**Protein hook (hook) in Drosophila melanogaster**

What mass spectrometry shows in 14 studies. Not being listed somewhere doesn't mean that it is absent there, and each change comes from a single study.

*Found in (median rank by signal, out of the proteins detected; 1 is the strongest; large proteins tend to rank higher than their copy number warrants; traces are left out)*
• S2R+ cells	no. 1400 of 4200 (1 study)
• prepupa	no. 2400 of 6900 (1 study)
• midgut	no. 1500 of 2400 (1 study)
• head	no. 2400 of 5300 (3 studies, 2200 to 2700)
• whole body	no. 2400 of 4900 (2 studies, 2100 to 2700)
• larva	no. 2600 of 5100 (2 studies, 1900 to 3200)
• testis	no. 3400 of 5700 (1 study)

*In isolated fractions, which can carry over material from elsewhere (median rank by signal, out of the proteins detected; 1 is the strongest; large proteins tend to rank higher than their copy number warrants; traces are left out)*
• S2 cells, lipid droplets	no. 970 of 4100 (1 study)

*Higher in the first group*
• P. entomophila infection (6 h) vs uninfected — dissected guts of adult male Drosophila melanogaster — 1.8× (n=5)
• P. entomophila infection (16 h) vs uninfected — dissected guts of adult male Drosophila melanogaster — 1.9× (n=5)
• P. entomophila infection (16 h) vs uninfected — dissected guts of adult female Drosophila melanogaster — 2.6× (n=5)

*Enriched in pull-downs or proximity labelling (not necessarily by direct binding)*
• active TurboID-Rab2 Q65L vs inactive TurboID-Rab2 S20N — streptavidin pull-downs of biotinylated proteins from flies with pan-neuronal expression of TurboID-Rab2 — 8.8× (n=4)
• dSTING-MiniTurbo pull-down vs EGFP control — streptavidin pull-downs of biotinylated proteins from Drosophila S2 cells — 5.1× (n=6)
• MIM-Emerald pull-down vs yw control pull-down — anti-GFP pull-downs from salivary glands of third instar Drosophila melanogaster larvae — 3.9× (n=4)